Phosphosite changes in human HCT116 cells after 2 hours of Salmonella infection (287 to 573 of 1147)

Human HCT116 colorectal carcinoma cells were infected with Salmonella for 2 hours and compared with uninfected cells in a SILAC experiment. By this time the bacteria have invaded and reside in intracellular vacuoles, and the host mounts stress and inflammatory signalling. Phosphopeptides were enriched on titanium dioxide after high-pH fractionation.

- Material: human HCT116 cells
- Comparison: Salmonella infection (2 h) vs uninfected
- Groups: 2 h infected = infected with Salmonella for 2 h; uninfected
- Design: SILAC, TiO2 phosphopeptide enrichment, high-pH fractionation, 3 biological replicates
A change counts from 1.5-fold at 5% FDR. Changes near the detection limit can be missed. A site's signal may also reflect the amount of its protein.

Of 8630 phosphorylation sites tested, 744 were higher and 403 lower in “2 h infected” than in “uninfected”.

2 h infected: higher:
Symbol,Residue,Accession,Description,Fold change,Replicates agreeing
PBRM1,S39,Q86U86,Protein polybromo-1,2.7×,2/2
GPAT3,S68,Q53EU6,Glycerol-3-phosphate acyltransferase 3,2.7×,3/3
KIAA1671,S284,Q9BY89,Uncharacterized protein KIAA1671,2.7×,2/2
RPS8,T130,P62241,40S ribosomal protein S8,2.7×,3/3
RHBDF2,S113,Q6PJF5,Inactive rhomboid protein 2,2.7×,2/2
BCL2L13,S420,Q9BXK5,Bcl-2-like protein 13,2.6×,3/3
MACF1,S5912,H3BPE1,"Microtubule-actin cross-linking factor 1, isoforms 1/2/3/5",2.6×,3/3
PAK2,S58,Q13177,Serine/threonine-protein kinase PAK 2,2.6×,3/3
TECPR2,T726,O15040,Tectonin beta-propeller repeat-containing protein 2,2.6×,2/2
BUB1B,S670,O60566,Mitotic checkpoint serine/threonine-protein kinase BUB1 beta,2.6×,3/3
PTPN1,S352,P18031,Tyrosine-protein phosphatase non-receptor type 1,2.6×,3/3
ZFC3H1,S352,O60293,Zinc finger C3H1 domain-containing protein,2.6×,3/3
NAV1,S1000,Q8NEY1,Neuron navigator 1,2.6×,3/3
NAV1,S1181,Q8NEY1,Neuron navigator 1,2.6×,3/3
TANK,S384,Q92844,TRAF family member-associated NF-kappa-B activator,2.6×,2/2
BORCS6,S168,Q96GS4,BLOC-1-related complex subunit 6,2.6×,2/2
PRKRA,S167,O75569,Interferon-inducible double-stranded RNA-dependent protein kinase activator A,2.6×,2/2
RANBP2,S2804,P49792,E3 SUMO-protein ligase RanBP2,2.6×,3/3
EPS15,S324,P42566,Epidermal growth factor receptor substrate 15,2.6×,3/3
LMNA,S636,P02545,Prelamin-A/C,2.6×,3/3
MAP4,S507,P27816,Microtubule-associated protein 4,2.6×,3/3
TMEM230,S24,Q96A57,Transmembrane protein 230,2.6×,2/2
UBAP2L,T425,Q14157,Ubiquitin-associated protein 2-like,2.6×,2/2
BCAS3,S823,Q9H6U6,BCAS3 microtubule associated cell migration factor,2.6×,3/3
DMXL1,S1896,Q9Y485,DmX-like protein 1,2.6×,3/3
MTF2,S513,Q9Y483,Metal-response element-binding transcription factor 2,2.6×,2/2
TACC3,T590,Q9Y6A5,Transforming acidic coiled-coil-containing protein 3,2.6×,2/2
TJP1,T1567,Q07157,Tight junction protein ZO-1,2.6×,3/3
SPAG9,S279,O60271,C-Jun-amino-terminal kinase-interacting protein 4,2.6×,3/3
KRT20,S13,P35900,"Keratin, type I cytoskeletal 20",2.6×,3/3
TACC3,S317,Q9Y6A5,Transforming acidic coiled-coil-containing protein 3,2.6×,3/3
OCLN,S358,Q16625,Occludin,2.5×,3/3
SCRIB,S939,Q14160,Protein scribble homolog,2.5×,2/2
RIF1,S2393,Q5UIP0,Telomere-associated protein RIF1,2.5×,2/2
STX12,S139,Q86Y82,Syntaxin-12,2.5×,3/3
RPS6,S244,P62753,Small ribosomal subunit protein eS6,2.5×,3/3
MORC3,S560,Q14149,MORC family CW-type zinc finger protein 3,2.5×,2/2
ESPN,S647,B1AK53,Espin,2.5×,2/2
FOXO3,S413,O43524,Forkhead box protein O3,2.5×,2/2
RIN1,S3,Q13671,Ras and Rab interactor 1,2.5×,2/2
KIAA1671,S1154,Q9BY89,Uncharacterized protein KIAA1671,2.5×,3/3
RPS6,T241,P62753,Small ribosomal subunit protein eS6,2.5×,3/3
TTLL12,T20,Q14166,Tubulin--tyrosine ligase-like protein 12,2.5×,2/2
TBC1D5,S44,Q92609,TBC1 domain family member 5,2.5×,3/3
PPP1R9B,S205,Q96SB3,Neurabin-2,2.5×,3/3
UBXN2B,S56 and/or T59,Q14CS0,UBX domain-containing protein 2B,2.5×,2/2
EDC4,S583,Q6P2E9,Enhancer of mRNA-decapping protein 4,2.5×,3/3
DOCK7,S964,Q96N67,Dedicator of cytokinesis protein 7,2.5×,2/2
RPS6,S247,P62753,Small ribosomal subunit protein eS6,2.5×,3/3
PALD1,S34 and/or S37,Q9ULE6,Paladin,2.5×,3/3
RALBP1,S30,Q15311,RalA-binding protein 1,2.5×,2/2
APC,S2533,P25054,Adenomatous polyposis coli protein,2.5×,3/3
NAV1,S1184,Q8NEY1,Neuron navigator 1,2.5×,2/2
HOXC9,S159,P31274,Homeobox protein Hox-C9,2.5×,2/2
ACIN1,T563,Q9UKV3,Apoptotic chromatin condensation inducer in the nucleus,2.5×,3/3
PRR14L,S582,Q5THK1,Protein PRR14L,2.5×,3/3
DBN1,S345,Q16643,Drebrin,2.5×,3/3
SLC35B2,S427,Q8TB61,Adenosine 3'-phospho 5'-phosphosulfate transporter 1,2.5×,3/3
IQSEC1,S89,Q6DN90,IQ motif and SEC7 domain-containing protein 1,2.4×,3/3
AHNAK,T490,Q09666,Neuroblast differentiation-associated protein AHNAK,2.4×,3/3
FRYL,S2272,O94915,Protein furry homolog-like,2.4×,3/3
TJP1,S1570,Q07157,Tight junction protein ZO-1,2.4×,3/3
AHNAK2,S1710,Q8IVF2,Protein AHNAK2,2.4×,2/2
RUSC2,S781,Q8N2Y8,AP-4 complex accessory subunit RUSC2,2.4×,2/2
FKBP15,S1024,Q5T1M5,FK506-binding protein 15,2.4×,2/2
TIMELESS,S1149,Q9UNS1,Protein timeless homolog,2.4×,3/3
MICAL3,S1310,Q7RTP6,[F-actin]-monooxygenase MICAL3,2.4×,3/3
KRT8,S291,P05787,"Keratin, type II cytoskeletal 8",2.4×,3/3
MPLKIP,S133,Q8TAP9,M-phase-specific PLK1-interacting protein,2.4×,3/3
NUDCD1,S388,Q96RS6,NudC domain-containing protein 1,2.4×,2/2
NUDCD1,T387,Q96RS6,NudC domain-containing protein 1,2.4×,2/2
SLC19A1,S515,P41440,Reduced folate transporter,2.4×,2/2
NR2C2,S19,P49116,Nuclear receptor subfamily 2 group C member 2,2.4×,2/2
PACSIN3,T324,Q9UKS6,Protein kinase C and casein kinase substrate in neurons protein 3,2.4×,3/3
DBN1,T346,Q16643,Drebrin,2.4×,3/3
CAAP1,S89,Q9H8G2,Caspase activity and apoptosis inhibitor 1,2.4×,3/3
PRRC2C,S2105,Q9Y520,Protein PRRC2C,2.4×,3/3
SRGAP1,S1029,Q7Z6B7,SLIT-ROBO Rho GTPase-activating protein 1,2.4×,2/2
SLC12A2,S940,P55011,Solute carrier family 12 member 2,2.4×,3/3
IRS1,S330,P35568,Insulin receptor substrate 1,2.4×,2/2
LSM14A,S178,Q8ND56,Protein LSM14 homolog A,2.4×,3/3
CFL1,S41,P23528,Cofilin-1,2.4×,2/2
PARD3,S692,Q8TEW0,Partitioning defective 3 homolog,2.4×,3/3
PRRC2A,S166,P48634,Protein PRRC2A,2.4×,3/3
TAB3,S506,Q8N5C8,TGF-beta-activated kinase 1 and MAP3K7-binding protein 3,2.4×,2/2
ELK4,S180,P28324,ETS domain-containing protein Elk-4,2.4×,2/2
KIAA1671,S774,Q9BY89,Uncharacterized protein KIAA1671,2.4×,2/2
DENND4C,S1225,Q5VZ89,DENN domain-containing protein 4C,2.4×,3/3
MADD,S1270,Q8WXG6,MAP kinase-activating death domain protein,2.4×,2/2
FAM21C,T275,J3KP36,WASH complex subunit FAM21C,2.4×,2/2
KIAA1671,S1224,Q9BY89,Uncharacterized protein KIAA1671,2.4×,3/3
ANO6,S909,Q4KMQ2,Anoctamin-6,2.4×,3/3
TFRC,S19,P02786,Transferrin receptor protein 1,2.3×,3/3
KIF2A,S140,O00139,Kinesin-like protein KIF2A,2.3×,3/3
KRT8,S258,P05787,"Keratin, type II cytoskeletal 8",2.3×,2/2
HSPB1,S15,P04792,Heat shock protein beta-1,2.3×,2/2
ADRM1,S405,Q16186,Proteasomal ubiquitin receptor ADRM1,2.3×,2/2
EIF4B,S504,P23588,Eukaryotic translation initiation factor 4B,2.3×,2/2
PXN,S261,P49023,Paxillin,2.3×,2/2
MYO9B,S1405,Q13459,Unconventional myosin-IXb,2.3×,3/3
ANAPC7,T92,Q9UJX3,Anaphase-promoting complex subunit 7,2.3×,2/2
SARNP,S168,P82979,SAP domain-containing ribonucleoprotein,2.3×,2/2
NOP2,S58,P46087,28S rRNA (cytosine(4447)-C(5))-methyltransferase,2.3×,3/3
PDCD4,S67,Q53EL6,Programmed cell death protein 4,2.3×,2/2
RPS15,S138,P62841,40S ribosomal protein S15,2.3×,3/3
TBCK,S890,Q8TEA7,TBC domain-containing protein kinase-like protein,2.3×,2/2
MPRIP,S891,Q6WCQ1,Myosin phosphatase Rho-interacting protein,2.3×,2/2
SEC16A,S559,O15027,Protein transport protein Sec16A,2.3×,2/2
SLC20A2,S316,Q08357,Sodium-dependent phosphate transporter 2,2.3×,3/3
PLPP3,S297,O14495,Phospholipid phosphatase 3,2.3×,3/3
TRRAP,S2077,Q9Y4A5,Transformation/transcription domain-associated protein,2.3×,3/3
TAX1BP1,S212,Q86VP1,Tax1-binding protein 1,2.3×,2/2
AHNAK,S4993,Q09666,Neuroblast differentiation-associated protein AHNAK,2.2×,2/2
MICAL3,S1371,Q7RTP6,[F-actin]-monooxygenase MICAL3,2.2×,3/3
PTPN12,S449,Q05209,Tyrosine-protein phosphatase non-receptor type 12,2.2×,3/3
MAVS,S222,Q7Z434,Mitochondrial antiviral-signaling protein,2.2×,3/3
OXSR1,S359,O95747,Serine/threonine-protein kinase OSR1,2.2×,2/2
CEP192,S2250,Q8TEP8,Centrosomal protein of 192 kDa,2.2×,2/2
ACIN1,S710,Q9UKV3,Apoptotic chromatin condensation inducer in the nucleus,2.2×,3/3
BCL10,S138,O95999,B-cell lymphoma/leukemia 10,2.2×,2/2
LMNA,S426,P02545,Prelamin-A/C,2.2×,2/2
TJAP1,S491,Q5JTD0,Tight junction-associated protein 1,2.2×,3/3
TJP1,S1111,Q07157,Tight junction protein ZO-1,2.2×,3/3
MADD,S813,Q8WXG6,MAP kinase-activating death domain protein,2.2×,3/3
USP54,S1420,Q70EL1,Ubiquitin carboxyl-terminal hydrolase 54,2.2×,3/3
FASN,S265,P49327,Fatty acid synthase,2.2×,2/2
PPP1R18,S224,Q6NYC8,Phostensin,2.2×,2/2
UBA5,S358,Q9GZZ9,Ubiquitin-like modifier-activating enzyme 5,2.2×,2/2
MAP1B,S1852,P46821,Microtubule-associated protein 1B,2.2×,2/2
PKP4,S406,Q99569,Plakophilin-4,2.2×,3/3
SACS,S1779,Q9NZJ4,Sacsin,2.2×,3/3
NCOR2,S67,Q9Y618,Nuclear receptor corepressor 2,2.2×,3/3
DFFA,S232,O00273,DNA fragmentation factor subunit alpha,2.2×,2/2
MLLT4,S1756,A8MQ02,Afadin,2.2×,3/3
SHTN1,S249,A0MZ66,Shootin-1,2.2×,3/3
KRT18,S15,P05783,"Keratin, type I cytoskeletal 18",2.2×,2/2
MCC,S828,P23508,Colorectal mutant cancer protein,2.2×,2/2
HCFC1,S666,P51610,Host cell factor 1,2.2×,3/3
NUP153,S330,P49790,Nuclear pore complex protein Nup153,2.2×,3/3
ARHGEF10,S379,O15013,Rho guanine nucleotide exchange factor 10,2.2×,2/2
RIC1,S1037,Q4ADV7,RAB6A-GEF complex partner protein 1,2.2×,2/2
SNX17,S437,Q15036,Sorting nexin-17,2.2×,2/2
MPRIP,S977,Q6WCQ1,Myosin phosphatase Rho-interacting protein,2.2×,3/3
BOD1L1,S635,Q8NFC6,Biorientation of chromosomes in cell division protein 1-like 1,2.2×,3/3

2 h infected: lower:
Gene,Residue,Accession,Protein,Fold change,Replicates agreeing
ORC1,S273,Q13415,Origin recognition complex subunit 1,2.4×,3/3
DYNC1LI1,S421,Q9Y6G9,Cytoplasmic dynein 1 light intermediate chain 1,2.4×,3/3
SERBP1,S234,Q8NC51,SERPINE1 mRNA-binding protein 1,2.4×,3/3
AHNAK,S511,Q09666,Neuroblast differentiation-associated protein AHNAK,2.4×,3/3
LASP1,T104,Q14847,LIM and SH3 domain protein 1,2.4×,3/3
MKI67,T1801,P46013,Proliferation marker protein Ki-67,2.4×,3/3
ESYT2,S691,A0FGR8,Extended synaptotagmin-2,2.3×,2/2
USP36,S667,Q9P275,Ubiquitin carboxyl-terminal hydrolase,2.3×,2/2
PPRC1,S1063,Q5VV67,Peroxisome proliferator-activated receptor gamma coactivator-related protein 1,2.3×,3/3
NOLC1,T610,Q14978,Nucleolar and coiled-body phosphoprotein 1,2.3×,3/3
INCENP,S306,Q9NQS7,Inner centromere protein,2.3×,3/3
MGA,S607,Q8IWI9,MAX gene-associated protein,2.3×,3/3
KIAA1671,S52,Q9BY89,Uncharacterized protein KIAA1671,2.3×,2/2
ANTXR1,S563,Q9H6X2,Anthrax toxin receptor 1,2.3×,3/3
NEPRO,S265,Q6NW34,Nucleolus and neural progenitor protein,2.3×,2/2
UFD1,S247,Q92890,Ubiquitin recognition factor in ER-associated degradation protein 1,2.3×,3/3
RPL12,S38,P30050,Large ribosomal subunit protein uL11,2.3×,3/3
RIF1,S2348,Q5UIP0,Telomere-associated protein RIF1,2.3×,2/2
USP36,S546,Q9P275,Ubiquitin carboxyl-terminal hydrolase,2.3×,2/2
INPP5F,S942,Q9Y2H2,Phosphatidylinositide phosphatase SAC2,2.3×,3/3
MKI67,T2231,P46013,Proliferation marker protein Ki-67,2.3×,3/3
NSD1,S822,Q96L73,"Histone-lysine N-methyltransferase, H3 lysine-36 specific",2.3×,2/2
RAVER1,T463,Q8IY67,Ribonucleoprotein PTB-binding 1,2.3×,3/3
LARP1,T376,Q6PKG0,La-related protein 1,2.3×,2/2
ESCO2,S75,Q56NI9,N-acetyltransferase ESCO2,2.3×,2/2
ATXN2,S889,Q99700,Ataxin-2,2.3×,3/3
HMGCS1,S495,Q01581,"Hydroxymethylglutaryl-CoA synthase, cytoplasmic",2.3×,3/3
TJP1,S1366,Q07157,Tight junction protein ZO-1,2.3×,3/3
OSBPL8,T39,Q9BZF1,Oxysterol-binding protein-related protein 8,2.3×,2/2
PLK1,T214,P53350,Serine/threonine-protein kinase PLK1,2.3×,3/3
ZXDC,S34,Q2QGD7,Zinc finger protein ZXDC,2.3×,2/2
WEE1,S127,P30291,Wee1-like protein kinase,2.3×,2/2
PPP1R13L,S395,Q8WUF5,RelA-associated inhibitor,2.3×,2/2
KIF23,T450,Q02241,Kinesin-like protein KIF23,2.3×,2/2
PLK1,T210,P53350,Serine/threonine-protein kinase PLK1,2.3×,2/2
LMNB1,S23,P20700,Lamin-B1,2.3×,3/3
RACGAP1,T342,Q9H0H5,Rac GTPase-activating protein 1,2.3×,3/3
BAZ1B,S349,Q9UIG0,Tyrosine-protein kinase BAZ1B,2.2×,3/3
ARFGAP1,T189,Q8N6T3,ADP-ribosylation factor GTPase-activating protein 1,2.2×,2/2
NUP153,T388,P49790,Nuclear pore complex protein Nup153,2.2×,2/2
MAP4,S876,P27816,Microtubule-associated protein 4,2.2×,2/2
HMGA1,S36,P17096,High mobility group protein HMG-I/HMG-Y,2.2×,3/3
WIZ,S1134,O95785,Protein Wiz,2.2×,2/2
ZNF644,T165,Q9H582,Zinc finger protein 644,2.2×,3/3
FASN,S2198,P49327,Fatty acid synthase,2.2×,3/3
DKC1,S21,O60832,H/ACA ribonucleoprotein complex subunit DKC1,2.2×,3/3
NFX1,S326,Q12986,Transcriptional repressor NF-X1,2.2×,2/2
DENND5A,T1079,Q6IQ26,DENN domain-containing protein 5A,2.2×,3/3
C2orf49,T198,Q9BVC5,Ashwin,2.2×,3/3
HAUS6,S507,Q7Z4H7,HAUS augmin-like complex subunit 6,2.2×,3/3
MYBBP1A,S1241,Q9BQG0,Myb-binding protein 1A,2.2×,3/3
JPH1,S469,Q9HDC5,Junctophilin-1,2.2×,2/2
ADD3,S677,Q9UEY8,Gamma-adducin,2.2×,3/3
CDAN1,T71,Q8IWY9,Codanin-1,2.2×,3/3
SRGAP1,S932,Q7Z6B7,SLIT-ROBO Rho GTPase-activating protein 1,2.2×,3/3
NONO,T450,Q15233,Non-POU domain-containing octamer-binding protein,2.2×,3/3
INCENP,S312,Q9NQS7,Inner centromere protein,2.2×,2/2
CEP170,S1198,Q5SW79,Centrosomal protein of 170 kDa,2.2×,3/3
DIAPH3,S1091 and/or S1093,Q9NSV4,Protein diaphanous homolog 3,2.2×,3/3
SEPTIN9,S30,Q9UHD8,Septin-9,2.2×,3/3
NAT10,S984,Q9H0A0,RNA cytidine acetyltransferase,2.2×,3/3
H3-4,S29,Q16695,Histone H3.1t,2.2×,3/3
MARK2,S390,Q7KZI7,Serine/threonine-protein kinase MARK2,2.2×,3/3
CENPF,S3023,P49454,Centromere protein F,2.1×,3/3
FIP1L1,S259,Q6UN15,Pre-mRNA 3'-end-processing factor FIP1,2.1×,2/2
RACGAP1,T580,Q9H0H5,Rac GTPase-activating protein 1,2.1×,2/2
H1-2,S36,P16403,Histone H1.2,2.1×,3/3
FTSJ3,S677,Q8IY81,pre-rRNA 2'-O-ribose RNA methyltransferase FTSJ3,2.1×,3/3
RPS6KC1,S560,Q96S38,Ribosomal protein S6 kinase delta-1,2.1×,2/2
RTN4,S7,Q9NQC3,Reticulon-4,2.1×,3/3
MYC,S21,P01106,Myc proto-oncogene protein,2.1×,3/3
PROSER2,S215,Q86WR7,Proline and serine-rich protein 2,2.1×,3/3
ETV3,S250,P41162,ETS translocation variant 3,2.1×,3/3
ASPM,S605,Q8IZT6,Abnormal spindle-like microcephaly-associated protein,2.1×,3/3
FAM110A,S7,Q9BQ89,Protein FAM110A,2.1×,2/2
CDK7,S321,P50613,Cyclin-dependent kinase 7,2.1×,3/3
ZNF574,S164,Q6ZN55,Zinc finger protein 574,2.1×,3/3
DAXX,S178,Q9UER7,Death domain-associated protein 6,2.1×,2/2
PHACTR4,S131,Q8IZ21,Phosphatase and actin regulator 4,2.1×,2/2
MAP4,T571,P27816,Microtubule-associated protein 4,2.1×,3/3
MTCL1,S196,Q9Y4B5,Microtubule cross-linking factor 1,2.1×,3/3
TCOF1,S503,Q13428,Treacle protein,2.1×,3/3
RTKN,S242,Q9BST9,Rhotekin,2.1×,2/2
XRCC1,S226,P18887,DNA repair protein XRCC1,2.1×,2/2
KAT6A,S420,Q92794,Histone acetyltransferase KAT6A,2.1×,2/2
HNRNPA2B1,S259,P22626,Heterogeneous nuclear ribonucleoproteins A2/B1,2.1×,3/3
ITPRID2,S737,P28290,Protein ITPRID2,2.1×,3/3
ACIN1,T254,Q9UKV3,Apoptotic chromatin condensation inducer in the nucleus,2.1×,2/2
CAST,S133,P20810,Calpastatin,2.1×,3/3
TRA2A,S215,Q13595,Transformer-2 protein homolog alpha,2.1×,2/2
NOP58,S483,Q9Y2X3,Nucleolar protein 58,2.1×,3/3
TBC1D5,S539,Q92609,TBC1 domain family member 5,2.1×,2/2
LAMTOR1,S27,Q6IAA8,Ragulator complex protein LAMTOR1,2.1×,3/3
YLPM1,S829,P49750,YLP motif-containing protein 1,2.1×,2/2
LRRFIP1,S16,Q32MZ4,Leucine-rich repeat flightless-interacting protein 1,2.1×,2/2
EIF4EBP1,T70,Q13541,Eukaryotic translation initiation factor 4E-binding protein 1,2.1×,3/3
ARHGAP11A,S339,Q6P4F7,Rho GTPase-activating protein 11A,2.1×,3/3
EGLN1,S125,Q9GZT9,Egl nine homolog 1,2.1×,3/3
EFHD2,S74,Q96C19,EF-hand domain-containing protein D2,2.1×,3/3
NUP50,S315,Q9UKX7,Nuclear pore complex protein Nup50,2.1×,3/3
NUMA1,T2055,Q14980,Nuclear mitotic apparatus protein 1,2.1×,2/2
ZNF444,S232,Q8N0Y2,Zinc finger protein 444,2.1×,2/2
PPP1R13L,S332,Q8WUF5,RelA-associated inhibitor,2.1×,2/2
PDLIM5,S111,Q96HC4,PDZ and LIM domain protein 5,2.1×,3/3
PAK6,S248,Q9NQU5,Serine/threonine-protein kinase PAK 6,2.1×,3/3
ZBTB10,T745,Q96DT7,Zinc finger and BTB domain-containing protein 10,2.1×,2/2
IRF6,S424,O14896,Interferon regulatory factor 6,2.1×,2/2
SMAD2,T8,Q15796,Mothers against decapentaplegic homolog 2,2.1×,2/2
UBAP2L,S416,Q14157,Ubiquitin-associated protein 2-like,2×,3/3
EPB41L1,S546,Q9H4G0,Band 4.1-like protein 1,2×,3/3
C8orf33,T19,Q9H7E9,UPF0488 protein C8orf33,2×,3/3
DDI2,T104,Q5TDH0,Protein DDI1 homolog 2,2×,2/2
CDC25B,S89,P30305,M-phase inducer phosphatase 2,2×,3/3
CTTN,T401,Q14247,Src substrate cortactin,2×,3/3
SIPA1L1,S1270,O43166,Signal-induced proliferation-associated 1-like protein 1,2×,3/3
UNG,S23,P13051,Uracil-DNA glycosylase,2×,3/3
SRP72,S621,O76094,Signal recognition particle subunit SRP72,2×,3/3
ANAPC1,S377,Q9H1A4,Anaphase-promoting complex subunit 1,2×,3/3
ARID4A,S1140 and/or S1145,P29374,AT-rich interactive domain-containing protein 4A,2×,2/2
PDLIM7,S247,Q9NR12,PDZ and LIM domain protein 7,2×,2/2
ZNF800,S334,Q2TB10,Zinc finger protein 800,2×,2/2
HSP90AB1,S718,P08238,Heat shock protein HSP 90-beta,2×,2/2
ADNP,S709,Q9H2P0,Activity-dependent neuroprotector homeobox protein,2×,3/3
MAP7,S293,Q14244,Ensconsin,2×,2/2
IQCE,S322,Q6IPM2,IQ domain-containing protein E,2×,3/3
NAV1,S528,Q8NEY1,Neuron navigator 1,2×,3/3
PAXX,S152,Q9BUH6,Protein PAXX,2×,3/3
MYSM1,S110,Q5VVJ2,Deubiquitinase MYSM1,2×,3/3
HABP4,S108,Q5JVS0,Intracellular hyaluronan-binding protein 4,2×,3/3
TPX2,S738,Q9ULW0,Targeting protein for Xklp2,2×,3/3
TOR1AIP2,S120,Q8NFQ8,Torsin-1A-interacting protein 2,2×,2/2
PARP4,S1713,Q9UKK3,Protein mono-ADP-ribosyltransferase PARP4,2×,2/2
SMC4,S22,Q9NTJ3,Structural maintenance of chromosomes protein 4,2×,3/3
PPP1R13L,S113,Q8WUF5,RelA-associated inhibitor,2×,3/3
MTUS1,S1255,Q9ULD2,Microtubule-associated tumor suppressor 1,2×,3/3
CDC25B,S323,P30305,M-phase inducer phosphatase 2,2×,3/3
LEMD3,S187,Q9Y2U8,Inner nuclear membrane protein Man1,2×,3/3
SPTY2D1,S470,Q68D10,Protein SPT2 homolog,2×,3/3
PTPN2,S304,P17706,Tyrosine-protein phosphatase non-receptor type,2×,3/3
MYC,S77,P01106,Myc proto-oncogene protein,2×,3/3
PPP1R35,S52,Q8TAP8,Protein phosphatase 1 regulatory subunit 35,1.9×,3/3
ANKRD13D,S552 and/or T556,Q6ZTN6,Ankyrin repeat domain-containing protein 13D,1.9×,3/3
LRCH3,S419,Q96II8,DISP complex protein LRCH3,1.9×,3/3